MSMEG_3542 (Uncharacterized protein), Mycolicibacterium smegmatis

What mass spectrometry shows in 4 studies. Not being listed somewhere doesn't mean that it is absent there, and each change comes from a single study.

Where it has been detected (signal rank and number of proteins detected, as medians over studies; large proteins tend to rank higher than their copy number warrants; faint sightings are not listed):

* cultured cells	no. 1600 of 3500 (3 studies, 1200 to 2300)

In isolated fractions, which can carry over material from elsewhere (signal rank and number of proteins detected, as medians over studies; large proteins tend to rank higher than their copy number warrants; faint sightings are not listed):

* cultured cells, ribosomes	no. 590 of 3100 (1 study)

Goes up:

* heat shock 45 °C for 3 h vs 37 °C, wild type [Mycolicibacterium smegmatis MC2 155 cultures grown in 7H9 medium]: 3.8x (n=3)